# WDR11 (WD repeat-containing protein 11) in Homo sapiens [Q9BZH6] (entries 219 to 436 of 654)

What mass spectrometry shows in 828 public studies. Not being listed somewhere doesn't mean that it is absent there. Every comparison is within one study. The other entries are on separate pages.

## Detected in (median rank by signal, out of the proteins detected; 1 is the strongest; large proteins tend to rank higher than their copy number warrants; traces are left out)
- 1321N1 cells — no. 2900 of 11000 (1 study)
- pancreas — no. 1800 of 4400 (4 studies, 1700 to 2800)
- embryoid bodies — no. 2300 of 7200 (1 study)
- NB4 cells — no. 1900 of 4900 (2 studies, 1200 to 2700)
- HaCaT cells (Homo sapiens with Human alphaherpesvirus 1) — no. 2100 of 5800 (1 study)
- BEAS-2B cells — no. 1800 of 4400 (2 studies, 400 to 3300)
- synovial membrane — no. 2300 of 7000 (1 study)
- SK-BR-3 cells — no. 2100 of 5600 (3 studies, 1300 to 3000)
- MCF-7 cells — no. 2300 of 6500 (18 studies, middle half 1700 to 3000)
- NALM-6 cells — no. 2600 of 8100 (1 study)
- SU.86.86 cells — no. 2500 of 7900 (1 study)
- OKF6/TERT1 cells — no. 1800 of 4100 (1 study)
- KURAMOCHI cells — no. 2000 of 5100 (1 study)
- intestinal organoid monolayers (Homo sapiens with microbial community) — no. 2300 of 6300 (1 study)
- SK-OV-3 cells — no. 2000 of 4800 (3 studies, 1900 to 2400)
- Huh7 cells (Homo sapiens with SARS coronavirus) — no. 2300 of 6500 (1 study)
- skeletal muscle myotubes — no. 1700 of 3300 (1 study)
- AC16 cells (Homo sapiens with Severe acute respiratory syndrome coronavirus 2) — no. 1900 of 4400 (1 study)
- MDA-MB-231 cells — no. 2200 of 5600 (25 studies, middle half 1500 to 2500)
- HT-29 cells — no. 2500 of 7500 (5 studies, 1200 to 3100)
- THP-1 macrophages — no. 2100 of 5200 (6 studies, 670 to 3400)
- DKFZ-BT66 cells — no. 2200 of 5700 (1 study)
- Caco-2 cells (Homo sapiens with Severe acute respiratory syndrome coronavirus 2) — no. 2100 of 5200 (3 studies, 1300 to 3100)
- soleus muscle — no. 2200 of 5800 (1 study)
- Calu-3 cells (Homo sapiens with Severe acute respiratory syndrome coronavirus 2) — no. 2500 of 7400 (3 studies, 1600 to 3500)
- skeletal muscle — no. 2100 of 5100 (1 study)
- Huh7 cells (Homo sapiens with Severe acute respiratory syndrome coronavirus 2) — no. 2300 of 5900 (2 studies, 2100 to 2500)
- U1 cells (Homo sapiens with Human immunodeficiency virus 1) — no. 2400 of 6400 (1 study)
- HMy2.C1R cells — no. 2600 of 7700 (1 study)
- Caco-2 cells — no. 2100 of 5200 (5 studies, 1500 to 3000)
- MM.1S cells — no. 2300 of 5900 (7 studies, 590 to 2900)
- HFF-1 cells — no. 2500 of 7200 (2 studies, 2500 to 2600)
- pancreatic islets — no. 2300 of 5800 (2 studies, 1600 to 2900)
- BT-20 cells — no. 2700 of 8100 (1 study)
- SK-N-SH cells (Homo sapiens with Severe acute respiratory syndrome coronavirus 2) — no. 2000 of 4600 (1 study)
- BT-549 cells — no. 2500 of 7000 (3 studies, 1900 to 2500)
- PC-3 cells — no. 2300 of 5800 (10 studies, middle half 1800 to 2900)
- LS180 cells — no. 3100 of 11000 (1 study)
- HAP1 cells — no. 2500 of 7100 (10 studies, middle half 2200 to 3300)
- thyroid gland — no. 1900 of 4100 (2 studies, 1200 to 2700)
- Ewing sarcoma xenograft tumors (Homo sapiens with Mus musculus) — no. 2300 of 5600 (1 study)
- mature monocyte-derived dendritic cells (Homo sapiens with human herpesvirus 2) — no. 1900 of 3800 (1 study)
- Ramos cells — no. 2500 of 6600 (3 studies, 1800 to 2700)
- AML blasts — no. 2300 of 5800 (2 studies, 1900 to 2700)
- colon goblet cells — no. 2500 of 6800 (1 study)
- aortic endothelial cells — no. 2400 of 6100 (2 studies, 150 to 4600)
- renal proximal tubular epithelial cells — no. 2600 of 7500 (1 study)
- A431 cells — no. 2700 of 7900 (3 studies, 580 to 3300)
- lentoid bodies — no. 2900 of 8700 (1 study)
- renal proximal tubular epithelial cells (Homo sapiens with BK polyomavirus) — no. 2700 of 7500 (1 study)
- microglia — no. 2600 of 7200 (1 study)
- PC-3 and PC-3M cells — no. 1600 of 2600 (1 study)
- U2OS cells — no. 2500 of 6700 (12 studies, middle half 1400 to 3000)
- liver spheroids — no. 2400 of 5900 (1 study)
- H4 cells — no. 2200 of 5100 (1 study)
- MUTZ-3 cells — no. 2000 of 4200 (1 study)
- bronchial epithelial cells (Homo sapiens with Severe acute respiratory syndrome coronavirus 2) — no. 2300 of 5400 (1 study)
- triple-negative breast cancer cells — no. 1500 of 2300 (1 study)
- HPAF-II cells — no. 2200 of 4900 (1 study)
- HK-2 cells (Homo sapiens with Severe acute respiratory syndrome coronavirus 2) — no. 2000 of 4300 (1 study)
- bladder cancer cell lines — no. 2200 of 4900 (1 study)
- Ishikawa cells — no. 2300 of 5400 (2 studies, 2100 to 2400)
- SW480 and SW620 cells — no. 1900 of 3700 (1 study)
- MNT-1 cells — no. 2400 of 5800 (2 studies, 1900 to 2800)
- transplanted colon organoids — no. 2100 of 4700 (1 study)
- bronchial epithelial cells — no. 2300 of 5500 (1 study)
- HUVEC — no. 2500 of 6500 (5 studies, 1000 to 4400)
- patient-derived tumoroids — no. 2600 of 6600 (1 study)
- bronchial epithelial cells (Homo sapiens with Severe acute respiratory syndrome-related coronavirus) — no. 2300 of 5400 (1 study)
- iPSC-derived macrophages — no. 2300 of 5300 (3 studies, 2000 to 2400)
- BxPC-3 cells — no. 1800 of 3400 (2 studies)
- QBI-293 cells — no. 2600 of 7000 (1 study)
- KM12SM cells — no. 2600 of 6700 (1 study)
- nasal epithelium ALI culture — no. 2100 of 4300 (1 study)
- LX-2 cells — no. 2700 of 7300 (2 studies, 2300 to 3100)
- nasal epithelium ALI culture (Homo sapiens with Severe acute respiratory syndrome coronavirus 2) — no. 2100 of 4300 (1 study)
- intestine — no. 1600 of 2600 (1 study)
- AGS cells — no. 2300 of 5300 (3 studies, 2100 to 2700)
- H1299 cells — no. 2800 of 7500 (2 studies)
- prefrontal cortex — no. 2900 of 8500 (1 study)
- Panc-1 cells — no. 2600 of 6600 (5 studies, 1300 to 4100)
- OE33 cells — no. 2100 of 4600 (2 studies, 2000 to 2300)
- white matter — no. 2600 of 6900 (1 study)
- DLD-1 cells — no. 2400 of 5600 (6 studies, 1800 to 3700)
- HEK293T cells — no. 2500 of 6300 (30 studies, middle half 2000 to 3000)
- OECM-1 cells — no. 2600 of 6700 (1 study)
- MDA-MB-468 cells — no. 2600 of 6700 (3 studies, 2300 to 3000)
- adrenal gland — no. 2500 of 6300 (3 studies, 2300 to 4200)
- monocyte-derived mature dendritic cells (Homo sapiens with Human alphaherpesvirus 2) — no. 2000 of 3900 (1 study)
- kidney — no. 2100 of 4200 (4 studies, 1800 to 3000)
- EA.hy926 cells — no. 2900 of 7900 (2 studies, 2200 to 3500)
- T-ALL cells — no. 2800 of 7500 (1 study)
- granulosa cells — no. 2200 of 4600 (3 studies, 1800 to 2700)
- glioblastoma cells — no. 2700 of 6800 (4 studies, 1900 to 3600)
- Huh7 cells (Homo sapiens with MERS coronavirus) — no. 2700 of 6900 (1 study)
- bone marrow mesenchymal stromal cells — no. 2500 of 5800 (1 study)
- keratinocytes — no. 2100 of 4200 (4 studies, 2000 to 2700)
- KMS-34 cells — no. 2200 of 4700 (1 study)
- pericytes (Homo sapiens with Human immunodeficiency virus 1 with Severe acute respiratory syndrome coronavirus 2) — no. 2600 of 6500 (1 study)
- HEK293 cells — no. 2700 of 6900 (33 studies, middle half 2000 to 3300)
- pancreatic duct-like organoids — no. 2300 of 5200 (2 studies, 2000 to 2700)
- MKL-1 cells (Homo sapiens with Merkel cell polyomavirus) — no. 2000 of 3900 (1 study)
- MOLT-4 cells — no. 2400 of 5600 (2 studies, 2000 to 2900)
- HepG2 cells — no. 2700 of 7000 (16 studies, middle half 2400 to 3300)
- peripheral blood AML blasts — no. 2500 of 5500 (1 study)
- luminal progenitor cells — no. 2500 of 5800 (1 study)
- HL-60 cells — no. 2500 of 5700 (3 studies, 950 to 2600)
- induced neurons — no. 2900 of 7600 (3 studies, 1800 to 3900)
- DAOY cells — no. 2800 of 7000 (1 study)
- dermal microvascular endothelial cells — no. 2700 of 6700 (2 studies, 2100 to 3300)
- A673 cells — no. 2600 of 5900 (2 studies, 1800 to 3300)
- trophectoderm-like cells — no. 3100 of 8600 (1 study)
- MCF7 and T47D cells — no. 2900 of 7400 (1 study)
- KYSE-270 cells — no. 3000 of 8300 (1 study)
- circulating osteoprogenitor cells — no. 1800 of 2900 (1 study)
- monocyte-derived mature dendritic cells — no. 2100 of 3900 (1 study)
- mature monocyte-derived dendritic cells — no. 2100 of 3800 (1 study)
- THP-1 cells — no. 2600 of 5900 (12 studies, middle half 980 to 3300)
- WaGa cells (Homo sapiens with Merkel cell polyomavirus) — no. 2200 of 4200 (1 study)
- T47D cells — no. 2500 of 5600 (5 studies, 1800 to 3100)
- sputum — no. 1700 of 2600 (1 study)
- DKFZ-BT40 cells — no. 2500 of 5600 (1 study)
- ES-2 cells — no. 2400 of 4800 (1 study)
- hepatocytes — no. 2300 of 4600 (4 studies, 980 to 3500)
- pericytes (Homo sapiens with Severe acute respiratory syndrome coronavirus 2) — no. 2800 of 6500 (1 study)
- ABC-1 cells — no. 2000 of 3300 (1 study)
- valve interstitial cells — no. 3000 of 7600 (1 study)
- IGROV1 cells — no. 2500 of 5200 (1 study)
- CaOV3 cells — no. 2500 of 5000 (1 study)
- JeKo-1 cells — no. 2600 of 5500 (1 study)
- prostate cancer organoids — no. 2900 of 7100 (1 study)
- SKOV3-IP1 cells — no. 2800 of 6300 (1 study)
- BT40 cells — no. 2400 of 4600 (1 study)
- heart left ventricle — no. 1800 of 2500 (1 study)
- cortical organoids — no. 2600 of 5400 (2 studies, 1500 to 3700)
- A431/CCKBR cells — no. 2100 of 3500 (1 study)
- tumor pericytes — no. 2600 of 5600 (1 study)
- 451Lu cells — no. 2200 of 4000 (1 study)
- SH-SY5Y cells — no. 3000 of 7500 (12 studies, middle half 1700 to 3300)
- A375 cells — no. 2700 of 5800 (11 studies, middle half 1500 to 3200)
- SUM159PT cells — no. 2600 of 5600 (5 studies, 1900 to 3300)
- lung adenocarcinoma cells — no. 3000 of 7100 (2 studies, 2800 to 3100)
- peripheral blood leukemia cells — no. 2700 of 5600 (3 studies, 2500 to 2900)
- skin fibroblasts — no. 2300 of 4300 (4 studies, 1500 to 3100)
- HEK293A cells — no. 2300 of 4400 (1 study)
- dermal fibroblasts — no. 2700 of 5700 (8 studies, middle half 2200 to 2700)
- CD34+ hematopoietic stem/progenitor cells — no. 3000 of 7000 (1 study)
- kidney organoids — no. 2300 of 4200 (1 study)
- GSC456 glioblastoma stem cells — no. 3000 of 7000 (1 study)
- UM-UC-3 cells — no. 2300 of 4100 (2 studies, 2000 to 2600)
- hepatic stellate cells — no. 2900 of 6400 (1 study)
- synovial fibroblasts — no. 2800 of 6000 (1 study)
- paraganglioma — no. 2100 of 3500 (1 study)
- epithelial cells — no. 1900 of 2900 (1 study)
- cerebral organoids — no. 3000 of 7200 (4 studies, 2000 to 4300)
- monocytes (Homo sapiens with Zika virus) — no. 1900 of 2800 (1 study)
- HCT116 cells — no. 2800 of 6100 (22 studies, middle half 1900 to 3400)
- SW620 cells — no. 3000 of 6800 (3 studies, 2600 to 3400)
- kidney tubules — no. 2500 of 5000 (1 study)
- T-REx-293 cells — no. 3000 of 7100 (2 studies, 2600 to 3500)
- monocyte-derived mature dendritic cells (Homo sapiens with Human alphaherpesvirus 1) — no. 2300 of 3900 (1 study)
- T cells — no. 2600 of 5100 (3 studies, 2000 to 2800)
- 22Rv1 cells — no. 2700 of 5600 (6 studies, 570 to 3300)
- HFF-1 cells (Homo sapiens with Human betaherpesvirus 5) — no. 2600 of 5100 (1 study)
- colon mucosa — no. 2500 of 4600 (2 studies, 2200 to 2800)
- podocytes — no. 2000 of 2900 (1 study)
- meibomian gland carcinoma cells — no. 2300 of 3800 (1 study)
- WPMY-1 cells — no. 2000 of 3100 (1 study)
- SW480 cells — no. 3100 of 6900 (7 studies, 310 to 3800)
- monocytes — no. 2000 of 2800 (1 study)
- HPNE cells — no. 2600 of 4900 (1 study)
- BT-474 cells — no. 2800 of 5800 (4 studies, 2400 to 3500)
- K562 cells — no. 3100 of 7100 (13 studies, middle half 2400 to 3500)
- liver — no. 2600 of 4800 (12 studies, middle half 2300 to 3200)
- KGN cells — no. 2400 of 4100 (3 studies, 950 to 2500)
- iPSC-derived astrocytes (Homo sapiens with JC polyomavirus) — no. 3200 of 7600 (1 study)
- iPSC-derived neuronal cells — no. 3300 of 7600 (1 study)
- KM12C cells — no. 3100 of 6800 (1 study)
- cancer cell lines — no. 3100 of 6900 (2 studies, 2600 to 3700)
- iPSC-derived cardioids — no. 2500 of 4600 (1 study)
- breast — no. 3100 of 6600 (2 studies, 2300 to 3800)
- Tig120 fibroblasts — no. 2200 of 3500 (1 study)
- exocrine pancreas — no. 3100 of 6700 (1 study)
- colon — no. 2500 of 4400 (3 studies, 2400 to 2600)
- PNT1A cells — no. 2800 of 5300 (1 study)
- OV81.2 cells — no. 3200 of 7200 (1 study)
- subcutaneous adipose tissue — no. 2400 of 3900 (1 study)
- CD4+ T cells — no. 3300 of 7700 (2 studies, 2500 to 4200)
- HBEC3-KT cells — no. 2600 of 4600 (1 study)
- skin organoid epidermis — no. 3200 of 7100 (1 study)
- QH cells — no. 2300 of 3500 (1 study)
- intermediate monocytes — no. 2500 of 4100 (1 study)
- gingival fibroblasts (Homo sapiens with Human alphaherpesvirus 1) — no. 2800 of 5200 (1 study)
- NCI-H838 cells — no. 2100 of 3100 (1 study)
- AC16 cells — no. 3100 of 6500 (2 studies, 2400 to 3700)
- SK-HEP-1 cells — no. 2300 of 3600 (1 study)
- skin — no. 2600 of 4700 (5 studies, 2400 to 3000)
- Huh1 cells — no. 3000 of 5900 (2 studies, 2100 to 3800)
- HEK293T cells (Homo sapiens with Severe acute respiratory syndrome coronavirus 2) — no. 2800 of 5200 (1 study)
- exocrine pancreas parenchyma — no. 3000 of 5900 (1 study)
- bile duct — no. 2600 of 4600 (1 study)
- MFM223 and MDA-MB-231 cells — no. 3200 of 6900 (1 study)
- A2780 cells — no. 3300 of 7300 (3 studies, 2400 to 3700)
- honeycomb cyst airway — no. 2300 of 3500 (1 study)
- BJ-5ta cells — no. 3100 of 6400 (1 study)
- memory T cells — no. 2900 of 5500 (1 study)
- HepAD38 cells — no. 2600 of 4400 (1 study)
- mature monocyte-derived dendritic cells (Homo sapiens with human herpesvirus 1) — no. 2400 of 3800 (1 study)
- breast tumor — no. 2800 of 4900 (3 studies, 2200 to 3100)
- T2 cells — no. 2700 of 4700 (1 study)
- olfactory mucosa — no. 2300 of 3300 (1 study)
- SK-N-BE(2) cells — no. 3200 of 6600 (2 studies, 2900 to 3600)
- jejunal enteroids — no. 3300 of 6700 (1 study)
- pheochromocytoma cells — no. 2400 of 3600 (1 study)
- CD8+ CAR-T cells — no. 3200 of 6400 (1 study)
- Capan-2 cells — no. 2800 of 4900 (1 study)
- SK-N-BE(2) cells (Homo sapiens with Human alphaherpesvirus 3) — no. 3000 of 5600 (1 study)
- bone marrow mesenchymal progenitor cells — no. 2400 of 3500 (1 study)